== Proteome of healthy adult human liver tissue (1 to 293 of 7050) ==

These are liver tissue samples from adults without liver disease. They served as the reference group in a study comparing autoimmune hepatitis with metabolic dysfunction-associated steatotic liver disease. The tissue was lysed whole and its proteins measured by label-free data-independent acquisition mass spectrometry.

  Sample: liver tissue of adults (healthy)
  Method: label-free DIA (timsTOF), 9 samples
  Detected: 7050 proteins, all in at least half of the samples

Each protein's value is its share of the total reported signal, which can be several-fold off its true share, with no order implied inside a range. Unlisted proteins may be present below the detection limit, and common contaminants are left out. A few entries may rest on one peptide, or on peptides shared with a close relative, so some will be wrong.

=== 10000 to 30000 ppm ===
Actin, cytoplasmic 2 (ACTG1); Albumin (ALB); Liver carboxylesterase 1 (CES1); Carbamoyl-phosphate synthase [ammonia], mitochondrial (CPS1).

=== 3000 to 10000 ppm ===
3-ketoacyl-CoA thiolase, mitochondrial (ACAA2); Acyl-coenzyme A synthetase ACSM2B, mitochondrial (ACSM2B); Alpha-actinin-1 (ACTN1); Alcohol dehydrogenase 1C (ADH1C); All-trans-retinol dehydrogenase [NAD(+)] ADH4 (ADH4); Alanine--glyoxylate aminotransferase (AGXT); Aldehyde dehydrogenase 1A1 (ALDH1A1); Aldehyde dehydrogenase, mitochondrial (ALDH2); Methylmalonate-semialdehyde/malonate-semialdehyde dehydrogenase [acylating], mitochondrial (ALDH6A1); Fructose-bisphosphate aldolase B (ALDOB); Apolipoprotein A-I (APOA1); Argininosuccinate synthase (ASS1); ATP synthase F(1) complex subunit alpha, mitochondrial (ATP5F1A); ATP synthase F(1) complex subunit beta, mitochondrial (ATP5F1B); Catalase (CAT); Cytochrome b5 (CYB5A); D-dopachrome decarboxylase (DDT); Elongation factor 1-alpha 1 (EEF1A1); Fatty acid-binding protein, liver (FABP1); Glyceraldehyde-3-phosphate dehydrogenase (GAPDH); Glutamate dehydrogenase 1, mitochondrial (GLUD1); Glutathione S-transferase A1 (GSTA1); Glutathione S-transferase A2 (GSTA2); Histone H4 (H4C1); Hemoglobin subunit alpha (HBA1).
Hemoglobin subunit beta (HBB); Hydroxymethylglutaryl-CoA synthase, mitochondrial (HMGCS2); Heterogeneous nuclear ribonucleoproteins A2/B1 (HNRNPA2B1); 60 kDa heat shock protein, mitochondrial (HSPD1); 10 kDa heat shock protein, mitochondrial (HSPE1); Isocitrate dehydrogenase [NADP] cytoplasmic (IDH1); Keratin, type I cytoskeletal 18 (KRT18); Keratin, type II cytoskeletal 8 (KRT8); Protein disulfide-isomerase (P4HB); Phosphoenolpyruvate carboxykinase [GTP], mitochondrial (PCK2); Protein disulfide-isomerase A3 (PDIA3); Phosphatidylethanolamine-binding protein 1 (PEBP1); Phosphoglucomutase-1 (PGM1); Membrane-associated progesterone receptor component 1 (PGRMC1); Thioredoxin-dependent peroxide reductase, mitochondrial (PRDX3); Peroxiredoxin-6 (PRDX6); 2-iminobutanoate/2-iminopropanoate deaminase (RIDA); Reticulon-4 (RTN4); Methanethiol oxidase (SELENBP1); Superoxide dismutase [Cu-Zn] (SOD1); Triosephosphate isomerase (TPI1); Tubulin alpha-1B chain (TUBA1B); Tubulin beta-4B chain (TUBB4B); Vimentin (VIM).

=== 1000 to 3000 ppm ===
4-aminobutyrate aminotransferase, mitochondrial (ABAT); 3-ketoacyl-CoA thiolase, peroxisomal (ACAA1); Medium-chain specific acyl-CoA dehydrogenase, mitochondrial (ACADM); Short/branched chain specific acyl-CoA dehydrogenase, mitochondrial (ACADSB); Acetyl-CoA acetyltransferase, mitochondrial (ACAT1); Long-chain-fatty-acid--CoA ligase 1 (ACSL1); Actin alpha 1, skeletal muscle (ACTA1); Aminoacylase-1 (ACY1); Alcohol dehydrogenase 1A (ADH1A); All-trans-retinol dehydrogenase [NAD(+)] ADH1B (ADH1B); Alcohol dehydrogenase 6 (ADH6); Adenosylhomocysteinase (AHCY); Adenylate kinase 2, mitochondrial (AK2); Aldo-keto reductase family 1 member A1 (AKR1A1); Aldehyde dehydrogenase X, mitochondrial (ALDH1B1); Cytosolic 10-formyltetrahydrofolate dehydrogenase (ALDH1L1); Delta-1-pyrroline-5-carboxylate dehydrogenase, mitochondrial (ALDH4A1); 4-trimethylaminobutyraldehyde dehydrogenase (ALDH9A1); Annexin A5 (ANXA5); Annexin A6 (ANXA6); Aldehyde oxidase (AOX1); Apolipoprotein C-III (APOC3); Adenine phosphoribosyltransferase (APRT); Arginase-1 (ARG1); Betaine--homocysteine S-methyltransferase 1 (BHMT); S-methylmethionine--homocysteine S-methyltransferase BHMT2 (BHMT2); Flavin reductase (NADPH) (BLVRB); Complement C3 (C3); Carbonic anhydrase 2 (CA2); Calmodulin-1 (CALM1/CALM2/CALM3).
Calreticulin (CALR); Calnexin (CANX); Carbonyl reductase [NADPH] 1 (CBR1); Cocaine esterase (CES2); UMP-CMP kinase (CMPK1); Cytosolic non-specific dipeptidase (CNDP2); Collagen alpha-1(I) chain (COL1A1); Collagen alpha-2(I) chain (COL1A2); Collagen alpha-2(VI) chain (COL6A2); Cytochrome P450 1A2 (CYP1A2); Cytochrome P450 2A6 (CYP2A6); Cytochrome P450 2C9 (CYP2C9); Acyl-CoA-binding protein (DBI); L-xylulose reductase (DCXR); 2,4-dienoyl-CoA reductase [(3E)-enoyl-CoA-producing], mitochondrial (DECR1); Dihydropyrimidinase (DPYS); Enoyl-CoA hydratase, mitochondrial (ECHS1); Peroxisomal bifunctional enzyme (EHHADH); Alpha-enolase (ENO1); Epoxide hydrolase 1 (EPHX1); Endoplasmic reticulum resident protein 29 (ERP29); Electron transfer flavoprotein subunit alpha, mitochondrial (ETFA); Electron transfer flavoprotein subunit beta (ETFB); Fumarylacetoacetase (FAH); Fructose-1,6-bisphosphatase 1 (FBP1); Fibrinogen alpha chain (FGA); Fumarate hydratase, mitochondrial (FH); Filamin-B (FLNB); Formimidoyltransferase-cyclodeaminase (FTCD); Glutamine amidotransferase-like class 1 domain-containing protein 3, mitochondrial (GATD3).
Glycine amidinotransferase, mitochondrial (GATM); Aspartate aminotransferase, cytoplasmic (GOT1); Aspartate aminotransferase, mitochondrial (GOT2); Glycerol-3-phosphate dehydrogenase [NAD(+)], cytoplasmic (GPD1); Glyoxylate reductase/hydroxypyruvate reductase (GRHPR); Glutathione S-transferase Mu 1 (GSTM1); Glutathione S-transferase omega-1 (GSTO1); Histone H2A type 2-C (H2AC20/H2AC18); Hydroxyacyl-coenzyme A dehydrogenase, mitochondrial (HADH); Trifunctional enzyme subunit alpha, mitochondrial (HADHA); Trifunctional enzyme subunit beta, mitochondrial (HADHB); 2-Hydroxyacid oxidase 1 (HAO1); Hemoglobin subunit delta (HBD); 3-hydroxyisobutyrate dehydrogenase, mitochondrial (HIBADH); Heterogeneous nuclear ribonucleoprotein K (HNRNPK); 4-hydroxyphenylpyruvate dioxygenase (HPD); Peroxisomal multifunctional enzyme type 2 (HSD17B4); Heat shock protein HSP 90-alpha (HSP90AA1); Endoplasmin (HSP90B1); Endoplasmic reticulum chaperone BiP (HSPA5); Heat shock cognate 71 kDa protein (HSPA8); Stress-70 protein, mitochondrial (HSPA9); Heat shock protein beta-1 (HSPB1); Isocitrate dehydrogenase [NADP], mitochondrial (IDH2); Immunoglobulin heavy constant gamma 1 (IGHG1); Ras GTPase-activating-like protein IQGAP2 (IQGAP2); Cytosol aminopeptidase (LAP3); L-lactate dehydrogenase A chain (LDHA); Prelamin-A/C (LMNA); Amine oxidase [flavin-containing] A (MAOA).
S-adenosylmethionine synthase isoform type-1 (MAT1A); Malate dehydrogenase, cytoplasmic (MDH1); Malate dehydrogenase, mitochondrial (MDH2); Microsomal glutathione S-transferase 2 (MGST2); Macrophage migration inhibitory factor (MIF); Methylmalonyl-CoA mutase, mitochondrial (MMUT); 3-mercaptopyruvate sulfurtransferase (MPST); C-1-tetrahydrofolate synthase, cytoplasmic (MTHFD1); Microsomal triglyceride transfer protein large subunit (MTTP); Myosin light polypeptide 6 (MYL6); Protein NDRG2 (NDRG2); Osteopetrosis-associated transmembrane protein 1 (OSTM1); Phenylalanine-4-hydroxylase (PAH); Phenazine biosynthesis-like domain-containing protein (PBLD); Protein disulfide-isomerase A4 (PDIA4); Protein disulfide-isomerase A6 (PDIA6); Profilin-1 (PFN1); Phosphoglycerate kinase 1 (PGK1); Prohibitin 1 (PHB1); Prohibitin-2 (PHB2); D-3-phosphoglycerate dehydrogenase (PHGDH); Plastin-3 (PLS3); POTE ankyrin domain family member J (POTEJ); Peptidyl-prolyl cis-trans isomerase A (PPIA); Peptidyl-prolyl cis-trans isomerase B (PPIB); Peroxiredoxin-1 (PRDX1); Peroxiredoxin-2 (PRDX2); Peroxiredoxin-5, mitochondrial (PRDX5); Proteasome activator complex subunit 1 (PSME1); Glycogen phosphorylase, liver form (PYGL).
Retinol dehydrogenase 16 (RDH16); Radixin (RDX); Large ribosomal subunit protein P1 (RPLP1); Large ribosomal subunit protein P2 (RPLP2); Ubiquitin-ribosomal protein eS31 fusion protein (RPS27A); Small ribosomal subunit protein eS28 (RPS28); Sterol carrier protein 2 (SCP2); Succinate dehydrogenase [ubiquinone] iron-sulfur subunit, mitochondrial (SDHB); Alpha-1-antitrypsin (SERPINA1); Serine hydroxymethyltransferase, cytosolic (SHMT1); Electrogenic aspartate/glutamate antiporter SLC25A13, mitochondrial (SLC25A13); ADP/ATP translocase 1 (SLC25A4); ADP/ATP translocase 2 (SLC25A5); Long-chain fatty acid transport protein 5 (SLC27A5); Superoxide dismutase [Mn], mitochondrial (SOD2); Spectrin alpha chain, non-erythrocytic 1 (SPTAN1); Sulfotransferase 1A1 (SULT1A1); Sulfotransferase 2A1 (SULT2A1); Serotransferrin (TF); Triokinase/FMN cyclase (TKFC); Thiol S-methyltransferase TMT1A (TMT1A); Tropomyosin alpha-4 chain (TPM4); Thiosulfate sulfurtransferase (TST); Tubulin beta chain (TUBB); Thioredoxin (TXN); Ubiquitin-associated protein 1-like (UBAP1L); UDP-glucose 6-dehydrogenase (UGDH); UTP--glucose-1-phosphate uridylyltransferase (UGP2); UDP-glucuronosyltransferase 1A9 (UGT1A9); UDP-glucuronosyltransferase 2B10 (UGT2B10).
UDP-glucuronosyltransferase 2B15 (UGT2B15); UDP-glucuronosyltransferase 2B4 (UGT2B4); UDP-glucuronosyltransferase 2B7 (UGT2B7); 14-3-3 protein zeta/delta (YWHAZ).

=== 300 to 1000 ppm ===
Short-chain specific acyl-CoA dehydrogenase, mitochondrial (ACADS); Aconitate hydratase, mitochondrial (ACO2); Beta-actin-like protein 2 (ACTBL2); Adipocyte enhancer-binding protein 1 (AEBP1); Guanidino acid hydrolase, mitochondrial (AGMAT); GTP:AMP phosphotransferase AK3, mitochondrial (AK3); Aflatoxin B1 aldehyde reductase member 4 (AKR7L); Alpha-aminoadipic semialdehyde dehydrogenase (ALDH7A1); Argininosuccinate lyase (ASL); ATP synthase F(1) complex subunit delta, mitochondrial (ATP5F1D).
ATP synthase peripheral stalk subunit d, mitochondrial (ATP5PD); Biglycan (BGN); Ester hydrolase C11orf54 (C11orf54); Carbonic anhydrase 1 (CA1); Caldesmon (CALD1); Cofilin-1 (CFL1); Cytochrome c oxidase subunit 4 isoform 1, mitochondrial (COX4I1); Cytochrome c oxidase subunit 5B, mitochondrial (COX5B); Lambda-crystallin homolog (CRYL1); Quinone oxidoreductase (CRYZ).
Cystathionine gamma-lyase (CTH); Cathepsin B (CTSB); Cytochrome P450 2C8 (CYP2C8); Cytochrome P450 2E1 (CYP2E1); Cytochrome P450 3A4 (CYP3A4); Delta(3,5)-Delta(2,4)-dienoyl-CoA isomerase, mitochondrial (ECH1); Enoyl-CoA delta isomerase 1, mitochondrial (ECI1); Enoyl-CoA delta isomerase 2 (ECI2); Elongation factor 2 (EEF2); Fatty acid synthase (FASN).
Fructose-1,6-bisphosphatase isozyme 2 (FBP2); Flavin-containing monooxygenase 3 (FMO3); Galactokinase (GALK1); GRIP and coiled-coil domain-containing protein 1 (GCC1); Rab GDP dissociation inhibitor beta (GDI2); Glycine dehydrogenase (decarboxylating), mitochondrial (GLDC); Glutamine synthetase (GLUL); Glycine N-acyltransferase (GLYAT); Glutamate receptor ionotropic, delta-1 (GRID1); 3-hydroxyanthranilate 3,4-dioxygenase (HAAO).
Hemoglobin subunit gamma-1 (HBG1); Heterogeneous nuclear ribonucleoprotein A1 (HNRNPA1); Heterogeneous nuclear ribonucleoprotein D0 (HNRNPD); Heterogeneous nuclear ribonucleoprotein M (HNRNPM); Haptoglobin (HP); 11-beta-hydroxysteroid dehydrogenase 1 (HSD11B1); 17-beta-hydroxysteroid dehydrogenase type 6 (HSD17B6); Heat shock protein HSP 90-beta (HSP90AB1); Heat shock 70 kDa protein 1A (HSPA1A/HSPA1B); Immunoglobulin heavy constant alpha 2 (A2m marker) (IGHA2).
Immunoglobulin kappa constant (IGKC); Vesicular integral-membrane protein VIP36 (LMAN2); Amine oxidase [flavin-containing] B (MAOB); Microsomal glutathione S-transferase 1 (MGST1); Cytochrome c oxidase subunit 2 (MT-CO2); Cytochrome c oxidase subunit NDUFA4 (NDUFA4); Omega-amidase NIT2 (NIT2); Alpha-1-acid glycoprotein 1 (ORM1); Alpha-1-acid glycoprotein 2 (ORM2); Ornithine transcarbamylase, mitochondrial (OTC).
Pyruvate carboxylase, mitochondrial (PC); Pterin-4-alpha-carbinolamine dehydratase (PCBD1); Phosphoglycerate mutase 1 (PGAM1); Pyruvate kinase PKLR (PKLR); Pyridoxine-5'-phosphate oxidase (PNPO); Serum paraoxonase/arylesterase 1 (PON1); Glucosidase 2 subunit beta (PRKCSH); Peripherin (PRPH); Peroxiredoxin-like 2A (PRXL2A); Proteasome activator complex subunit 2 (PSME2).
Prostaglandin reductase 1 (PTGR1); Retinol-binding protein 4 (RBP4); Large ribosomal subunit protein eL31 (RPL31); Small ribosomal subunit protein eS10 (RPS10-NUDT3); Small ribosomal subunit protein eS19 (RPS19); SEC14-like protein 2 (SEC14L2); Protein transport protein Sec61 subunit gamma (SEC61G); Solute carrier family 25 member 3 (SLC25A3); Solute carrier family 2, facilitated glucose transporter member 2 (SLC2A2); Sorbitol dehydrogenase (SORD).
Succinate--CoA ligase [GDP-forming] subunit beta, mitochondrial (SUCLG2); Transaldolase (TALDO1); Protein-glutamine gamma-glutamyltransferase 2 (TGM2); Thioredoxin domain-containing protein 5 (TXNDC5); Vesicle-associated membrane protein-associated protein A (VAPA); 14-3-3 protein epsilon (YWHAE).

Hepatocyte metabolic enzymes dominate the top of the list, including urea-cycle enzymes (CPS1, ASS1), fructose-metabolising aldolase B, liver fatty acid-binding protein and the alcohol-metabolising ADH1C, ADH4 and ALDH2. Hemoglobin chains and albumin are also prominent, in part because the tissue holds blood and plasma.